== DnaJ homolog subfamily C member 11 (DNAJC11), Homo sapiens [Q9NVH1] (entries 1 to 279 of 838) ==

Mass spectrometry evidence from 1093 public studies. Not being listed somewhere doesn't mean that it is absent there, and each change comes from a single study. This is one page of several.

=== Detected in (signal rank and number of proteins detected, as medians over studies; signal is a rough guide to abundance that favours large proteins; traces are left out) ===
• iPSC-derived dopaminergic neurons	rank 420 of 8800 (1 study)
• OVCAR-3 cells	rank 440 of 7300 (3 studies, 280 to 1500)
• proximal tubular epithelial cells	rank 450 of 6400 (1 study)
• bile duct	rank 390 of 4600 (1 study)
• cultured adipocytes	rank 530 of 6000 (1 study)
• blastocyst	rank 520 of 5800 (1 study)
• 2-cell embryo	rank 560 of 6100 (1 study)
• MKN45 cells	rank 360 of 2400 (1 study)
• CA1 region of hippocampus	rank 580 of 5300 (1 study)
• prefrontal cortex	rank 740 of 8500 (1 study)
• NUGC-4 cells	rank 400 of 2300 (1 study)
• NCI-H660 cells	rank 850 of 9500 (1 study)
• BLM cells	rank 790 of 7700 (1 study)
• perirhinal cortex	rank 640 of 4900 (1 study)
• RH36 cells	rank 650 of 4300 (1 study)
• iPSC-derived cardioids	rank 680 of 4600 (1 study)
• NCI-H929 cells	rank 940 of 8500 (1 study)
• Purkinje cells	rank 630 of 3400 (1 study)
• entorhinal cortex	rank 770 of 4800 (1 study)
• heart left ventricle	rank 730 of 4300 (4 studies, 480 to 1200)
• lung microvascular endothelial cells	rank 760 of 4600 (1 study)
• K029A cells	rank 920 of 6600 (1 study)
• ovarian clear cell carcinoma cells	rank 900 of 6100 (1 study)
• premotor cortex	rank 710 of 3700 (1 study)
• PEO1 cells	rank 920 of 6300 (1 study)
• SEM cells	rank 1100 of 8100 (1 study)
• occipital artery	rank 770 of 4200 (1 study)
• temporal artery	rank 800 of 4200 (1 study)
• kidney tubulointerstitium	rank 1000 of 6800 (1 study)
• THP-1 macrophages (Homo sapiens with Vaccinia virus)	rank 1100 of 7200 (1 study)
• germinal vesicle oocytes	rank 980 of 6000 (1 study)
• Hs 578T cells	rank 960 of 5800 (1 study)
• primary hepatocytes	rank 930 of 5400 (2 studies, 790 to 1100)
• KYSE-270 cells	rank 1200 of 8300 (1 study)
• NIH:OVCAR-3 cells	rank 900 of 4900 (1 study)
• astrocytes (Homo sapiens with Human immunodeficiency virus 1 with Severe acute respiratory syndrome coronavirus 2)	rank 970 of 5600 (1 study)
• right atrium	rank 940 of 5200 (2 studies, 790 to 1100)
• iPSC-derived neuronal cells	rank 1100 of 7600 (1 study)
• HFE145 cells	rank 640 of 2400 (1 study)
• kidney cortex	rank 890 of 4600 (2 studies, 660 to 1100)
• JJN-3 cells	rank 1200 of 8400 (1 study)
• LPS141 cells	rank 1100 of 6600 (1 study)
• N/TERT-1 keratinocytes	rank 1100 of 6900 (1 study)
• SW1463 cells	rank 1300 of 8600 (1 study)
• VM-Cub-1 cells	rank 670 of 2400 (1 study)
• LS180 cells	rank 1400 of 11000 (1 study)
• left atrium	rank 1000 of 5300 (1 study)
• U-87 MG cells	rank 1200 of 7400 (3 studies, 1100 to 3200)
• OV231 cells	rank 1200 of 7200 (1 study)
• TIG-3 cells	rank 1100 of 6700 (1 study)
• astrocytes (Homo sapiens with Severe acute respiratory syndrome coronavirus 2)	rank 1000 of 5600 (1 study)
• U1 cells (Homo sapiens with Human immunodeficiency virus 1)	rank 1100 of 6400 (1 study)
• RC-K8 cells	rank 1200 of 7800 (1 study)
• Capan-2 cells	rank 980 of 4900 (1 study)
• dentate gyrus	rank 980 of 4900 (1 study)
• BT-549 cells	rank 1200 of 7000 (3 studies, 1000 to 1500)
• cerebral cortex	rank 1100 of 5500 (5 studies, 190 to 1500)
• HBLAK cells	rank 700 of 2400 (1 study)
• myocardium	rank 770 of 2800 (1 study)
• colon goblet cells	rank 1200 of 6800 (1 study)
• cancer cell lines	rank 1200 of 6900 (2 studies, 1200 to 1300)
• T-ALL cells	rank 1300 of 7500 (1 study)
• interventricular septum	rank 1100 of 5400 (1 study)
• liver spheroids	rank 900 of 3600 (2 studies, 740 to 1100)
• retinal pigment epithelium	rank 1300 of 7100 (1 study)
• SK-MEL-147 cells	rank 1400 of 8000 (1 study)
• SK-BR-3 cells	rank 1100 of 5600 (3 studies, 300 to 1600)
• SF188 cells	rank 810 of 2800 (1 study)
• GP2d cells	rank 1200 of 6200 (1 study)
• iPSC-derived cardiac cells	rank 1300 of 6800 (1 study)
• articular chondrocytes	rank 1300 of 7200 (1 study)
• left ventricle	rank 1100 of 5000 (5 studies, 720 to 1800)
• pancreatic tumor	rank 1400 of 7600 (3 studies, 700 to 3000)
• Huh7 cells (Homo sapiens with MERS coronavirus)	rank 1300 of 6900 (1 study)
• H460 cells	rank 1300 of 6500 (1 study)
• organotypic epidermis	rank 1300 of 6700 (1 study)
• temporal cortex	rank 1100 of 4800 (2 studies, 890 to 1300)
• KM12 cells	rank 1300 of 6700 (1 study)
• medulloblastoma tumor	rank 1500 of 8300 (1 study)
• SK-MEL-28 cells	rank 1400 of 7000 (2 studies, 1100 to 1600)
• iPSC-derived endothelial cells	rank 1400 of 6700 (1 study)
• MEG-01 cells	rank 1400 of 7300 (2 studies, 1100 to 1700)
• hippocampal graft (Homo sapiens with Mus musculus)	rank 1400 of 7600 (1 study)
• KCNR cells	rank 1500 of 8700 (1 study)
• MEL202 R625G-DEG cells	rank 1500 of 7900 (1 study)
• VCaP cells	rank 1300 of 6300 (2 studies, 840 to 1800)
• renal proximal tubular epithelial cells	rank 1400 of 7500 (1 study)
• B cells	rank 1200 of 4900 (2 studies, 940 to 1400)
• sperm	rank 850 of 2600 (9 studies, middle half 720 to 1000)
• kidney tubular epithelial cells	rank 1600 of 9200 (1 study)
• DAOY cells	rank 1300 of 5900 (2 studies, 1200 to 1400)
• jejunal enterocytes	rank 1300 of 6200 (1 study)
• MAST109 cells	rank 1600 of 8700 (1 study)
• SU.86.86 cells	rank 1500 of 7900 (1 study)
• UPMM2 cells	rank 930 of 3000 (1 study)
• acute myeloid leukemia cells	rank 1100 of 4300 (1 study)
• Huh7 cells (Homo sapiens with SARS coronavirus)	rank 1400 of 6500 (1 study)
• PC-3 and PC-3M cells	rank 880 of 2600 (1 study)
• A431 cells	rank 1500 of 7900 (3 studies, 1100 to 3800)
• valve interstitial cells	rank 1500 of 7600 (1 study)
• renal proximal tubular epithelial cells (Homo sapiens with BK polyomavirus)	rank 1500 of 7500 (1 study)
• left ventricle myocardium	rank 910 of 2700 (2 studies, 780 to 1000)
• induced pluripotent stem cells	rank 1500 of 7300 (18 studies, middle half 1400 to 1800)
• kidney tubules	rank 1200 of 5000 (1 study)
• glioma stem cells	rank 1500 of 7000 (3 studies, 790 to 1800)
• urothelial cells	rank 1500 of 7500 (1 study)
• CD4+ CAR-T cells	rank 1300 of 5100 (1 study)
• neural stem cells	rank 1600 of 8400 (2 studies, 1400 to 1800)
• heart	rank 1000 of 3500 (4 studies, 930 to 1200)
• neuroblastoma cells	rank 1100 of 3800 (1 study)
• cortical organoids	rank 1200 of 4900 (4 studies, 1100 to 1800)
• white matter	rank 1100 of 3600 (3 studies, 350 to 1900)
• UPMD2 cells	rank 1000 of 3200 (1 study)
• frontal lobe	rank 970 of 3000 (1 study)
• NCI-H2030 cells	rank 1300 of 5600 (2 studies, 270 to 2400)
• kidney	rank 1100 of 3900 (5 studies, 680 to 1600)
• Burkitt lymphoma tumor	rank 1300 of 4900 (1 study)
• CHME3 cells	rank 1100 of 3800 (1 study)
• 293T cells	rank 1600 of 7600 (1 study)
• right atrial appendage	rank 1100 of 3900 (1 study)
• urothelial cells (Homo sapiens with BK polyomavirus)	rank 1600 of 7500 (1 study)
• TT cells	rank 1600 of 8100 (1 study)
• LS174T cells	rank 1400 of 6000 (1 study)
• 293T cells (Homo sapiens with Severe acute respiratory syndrome coronavirus 2)	rank 1600 of 7600 (1 study)
• MCF10A cells	rank 1400 of 5600 (9 studies, middle half 1200 to 1800)
• SK-N-BE(2) cells (Homo sapiens with Human alphaherpesvirus 3)	rank 1400 of 5600 (1 study)
• iPSC-derived astrocytes	rank 1500 of 6800 (4 studies, 1400 to 2300)
• colon organoids	rank 1400 of 5400 (2 studies, 920 to 1800)
• PSN1 cells	rank 1800 of 8900 (1 study)
• Mast97 cells	rank 1800 of 8700 (1 study)
• HFF-1 cells (Homo sapiens with Monkeypox virus)	rank 1000 of 3000 (1 study)
• A673 cells	rank 1500 of 5900 (2 studies, 820 to 2100)
• MD55A3 cells	rank 1700 of 7700 (1 study)
• K562 cells	rank 1500 of 6100 (21 studies, middle half 1200 to 1800)
• UPMM3 cells	rank 1100 of 3200 (1 study)
• NCI-H1975 cells	rank 1400 of 5500 (2 studies, 980 to 1800)
• iPSC-derived neural cells	rank 1700 of 8300 (1 study)
• RD cells	rank 1700 of 7700 (2 studies, 1200 to 2200)
• HL-60 cells	rank 1400 of 5500 (4 studies, 960 to 2700)
• OKF6/TERT1 cells	rank 1200 of 4100 (1 study)
• brain	rank 1300 of 4700 (5 studies, 990 to 2100)
• Merkel cell carcinoma xenograft tumor (Homo sapiens with Mus musculus)	rank 2000 of 11000 (1 study)
• H441 cells	rank 1700 of 7600 (3 studies, 890 to 3100)
• osteosarcoma cells	rank 1600 of 7100 (1 study)
• iPSC-derived neurons	rank 1600 of 6800 (6 studies, 1200 to 2700)
• induced neurons	rank 1600 of 6400 (5 studies, 550 to 3600)
• cancer-associated fibroblasts	rank 1600 of 6700 (2 studies, 1400 to 1800)
• embryoid bodies	rank 1700 of 7200 (1 study)
• HFFF2 cells	rank 1600 of 6700 (1 study)
• adrenal gland	rank 1600 of 6300 (3 studies, 1300 to 3200)
• myospheres	rank 970 of 2500 (1 study)
• UT-7 cells	rank 1500 of 5900 (1 study)
• Huh7 xenograft tumor (Homo sapiens with Mus musculus)	rank 1300 of 4400 (1 study)
• left atrial appendage	rank 930 of 2200 (1 study)
• skin organoid epidermis	rank 1700 of 7100 (1 study)
• HEL92.1.7 cells	rank 1500 of 5800 (1 study)
• midbrain organoids	rank 1600 of 6300 (1 study)
• adipocytes	rank 1200 of 3700 (2 studies, 1100 to 1400)
• BT-474 cells	rank 1800 of 7700 (2 studies, 1300 to 2200)
• type 2 skeletal muscle fibers	rank 880 of 1900 (1 study)
• medulloblastoma	rank 1800 of 7700 (2 studies, 1400 to 2100)
• MDA-MB-435 cells	rank 910 of 2000 (1 study)
• HSC-6 cells	rank 1200 of 3200 (1 study)
• peripheral blood AML blasts	rank 1500 of 5500 (1 study)
• iPSC-derived cardiomyocytes	rank 1600 of 6000 (7 studies, 1000 to 2900)
• pericytes	rank 1600 of 6500 (1 study)
• gastric tumor tissue	rank 790 of 1500 (1 study)
• PLB-985 cells	rank 1600 of 5900 (1 study)
• right ventricle myocardium	rank 1100 of 2600 (1 study)
• NCI-H23 cells	rank 1600 of 6100 (2 studies, 1100 to 2200)
• SCC-25 cells	rank 1200 of 3300 (1 study)
• muscle-tendon tissue	rank 1100 of 3000 (1 study)
• AsPC-1 cells	rank 1700 of 6700 (1 study)
• U937 cells	rank 1600 of 6100 (4 studies, 1200 to 1700)
• placenta barrier model	rank 1700 of 7000 (1 study)
• VL-17A cells	rank 1600 of 6100 (1 study)
• PC-3 cells	rank 1600 of 5800 (10 studies, middle half 1500 to 1900)
• CaOV3 cells	rank 1500 of 5000 (1 study)
• skin tumor	rank 1700 of 6500 (1 study)
• H226 cells	rank 1200 of 3100 (1 study)
• RMG-1 cells	rank 1100 of 2500 (1 study)
• induced hepatocytes	rank 1600 of 5900 (1 study)
• Huh7 cells (Homo sapiens with Severe acute respiratory syndrome coronavirus 2)	rank 1600 of 5900 (2 studies)
• occipital cortex	rank 1300 of 3800 (1 study)
• synovial membrane	rank 1800 of 7000 (1 study)
• CD4+ T cells	rank 1900 of 7700 (2 studies, 1100 to 2600)
• hESC-derived organoids	rank 1800 of 7200 (1 study)
• parietal cortex	rank 1300 of 3700 (1 study)
• tumor pericytes	rank 1600 of 5600 (1 study)
• HUVEC-CS cells	rank 1700 of 5900 (1 study)
• H4 neuroglioma cells	rank 1300 of 3500 (1 study)
• imBMEP-A cells	rank 1300 of 3500 (1 study)
• LM3 cells	rank 1600 of 5300 (1 study)
• MIA PaCa-2 cells	rank 1700 of 6100 (9 studies, middle half 1200 to 1900)
• skeletal muscle fibers	rank 1100 of 2400 (3 studies, 930 to 1900)
• HepG2 cells	rank 1700 of 6200 (19 studies, middle half 1400 to 2200)
• SIG-M5 cells	rank 1700 of 5800 (1 study)
• CD34+ bone marrow cells	rank 1400 of 4100 (1 study)
• metastatic pancreatic ductal adenocarcinoma tumor	rank 1800 of 7000 (1 study)
• HepaRG cells	rank 1100 of 2400 (1 study)
• SNU-423 cells	rank 1800 of 6600 (1 study)
• C3A cells	rank 1300 of 3400 (1 study)
• HLE-B3 cells	rank 1500 of 4600 (1 study)
• embryonic stem cells	rank 1900 of 7100 (6 studies, 1100 to 2700)
• Mono-Mac-6 cells	rank 1700 of 6000 (1 study)
• telencephalic organoids	rank 1700 of 5900 (1 study)
• liver metastasis	rank 1900 of 7000 (1 study)
• WaGa cells (Homo sapiens with Merkel cell polyomavirus)	rank 1400 of 4200 (1 study)
• KURAMOCHI cells	rank 1600 of 5100 (1 study)
• HT-29 cells	rank 1900 of 7500 (5 studies, 890 to 2800)
• transplanted colon organoids	rank 1500 of 4700 (1 study)
• SW620 cells	rank 1800 of 6700 (4 studies, 1400 to 2300)
• NALM-6 cells	rank 2000 of 8100 (1 study)
• pluripotent stem cells	rank 1700 of 5600 (1 study)
• HPAC cells	rank 1800 of 6100 (1 study)
• IMR-90 cells	rank 1900 of 7500 (1 study)
• brainstem	rank 1400 of 4000 (1 study)
• oocytes	rank 990 of 1900 (1 study)
• LNCaP cells	rank 1700 of 6000 (7 studies, 1300 to 2800)
• D283 Med cells	rank 2200 of 9600 (1 study)
• 92-1 cells	rank 1200 of 2900 (1 study)
• MOLT-4 cells	rank 1700 of 5600 (2 studies, 1500 to 1900)
• OMM2.3 cells	rank 1300 of 3300 (1 study)
• RPMI-8226 cells	rank 1800 of 6200 (2 studies, 1600 to 2000)
• cultured cancer cells	rank 2100 of 8300 (1 study)
• olfactory neuroepithelial cells	rank 1200 of 2900 (1 study)
• granulosa cells	rank 1400 of 4000 (4 studies, 1200 to 1900)
• MM6 cells	rank 1800 of 5900 (1 study)
• cardiac microtissue	rank 1300 of 3300 (1 study)
• exocrine pancreas parenchyma	rank 1800 of 5900 (1 study)
• pancreatic islets	rank 1800 of 5800 (2 studies, 1200 to 2300)
• CuFi-5 cells	rank 1400 of 3700 (1 study)
• HPAF-II cells	rank 1600 of 4900 (1 study)
• SK-MEL-2 cells	rank 1900 of 6600 (1 study)
• lentoid bodies	rank 2200 of 8700 (1 study)
• hepatocytes	rank 1400 of 3500 (7 studies, 1100 to 1700)
• SaOS-2 cells	rank 1700 of 5400 (2 studies, 1500 to 1900)
• pancreatic β-like cell spheroids	rank 1100 of 2400 (1 study)
• Huh1 cells	rank 1800 of 5900 (2 studies, 1500 to 2000)
• substantia nigra	rank 1700 of 5000 (2 studies, 1300 to 2000)
• BT12 cells	rank 1100 of 2400 (1 study)
• neural progenitor cells	rank 2000 of 7300 (3 studies, 830 to 2700)
• MFM223 and MDA-MB-231 cells	rank 2000 of 6900 (1 study)
• Kasumi-1 cells	rank 1800 of 5900 (1 study)
• Huh7 cells	rank 2000 of 7200 (11 studies, middle half 1500 to 2400)
• stem cell-derived cerebral organoids	rank 1800 of 5600 (1 study)
• OCI-Ly1 cells	rank 2100 of 7900 (1 study)
• adrenal medulla	rank 1200 of 2400 (1 study)
• type 1 skeletal muscle fibers	rank 1000 of 1900 (1 study)
• HMy2.C1R cells	rank 2100 of 7700 (1 study)
• SH-SY5Y cells	rank 2000 of 7500 (13 studies, middle half 1900 to 2700)
• anterior lens capsule	rank 1700 of 5500 (1 study)
• hepatocyte spheroids	rank 1300 of 3200 (3 studies, 1200 to 1600)
• peripheral blood leukemia cells	rank 1800 of 5600 (3 studies, 1500 to 2200)
• low-grade serous ovarian carcinoma cell lines	rank 1800 of 5500 (1 study)
• cardiac organoids	rank 1700 of 5200 (2 studies, 800 to 2600)
• JeKo-1 cells	rank 1800 of 5500 (1 study)
• pericytes (Homo sapiens with Human immunodeficiency virus 1 with Severe acute respiratory syndrome coronavirus 2)	rank 1900 of 6500 (1 study)
• endothelial cells	rank 1600 of 4300 (1 study)
• SKOV3-IP1 cells	rank 1900 of 6300 (1 study)
• gastric cancer cell lines	rank 2100 of 7500 (1 study)
• patient-derived tumoroids	rank 1900 of 6600 (1 study)
• iris	rank 1300 of 2800 (1 study)
• liver	rank 1700 of 4800 (18 studies, middle half 1500 to 1900)
• pancreas	rank 1600 of 4500 (5 studies, 1300 to 1800)
• astrocytes	rank 1700 of 4800 (2 studies, 1000 to 2300)
• soleus muscle	rank 1600 of 4700 (2 studies, 1500 to 1800)
• LUHMES cells	rank 1700 of 4700 (2 studies, 1600 to 1700)
• A-498 cells	rank 2100 of 7400 (1 study)
• KG-1 cells	rank 1900 of 6000 (1 study)
• RS4;11 cells	rank 1800 of 5800 (1 study)
• pericytes (Homo sapiens with Severe acute respiratory syndrome coronavirus 2)	rank 2000 of 6500 (1 study)
• HepAD38 cells	rank 1600 of 4400 (1 study)
• SK-OV-3 cells	rank 1700 of 4800 (3 studies, 1400 to 2500)
• THP-1 cells (Homo sapiens with Semliki Forest virus)	rank 1700 of 4900 (1 study)
• PeTa cells	rank 1500 of 3700 (1 study)
• NCH82 cells	rank 1200 of 2600 (1 study)
• foreskin fibroblasts	rank 2100 of 7200 (1 study)
• trophectoderm-like cells	rank 2300 of 8600 (1 study)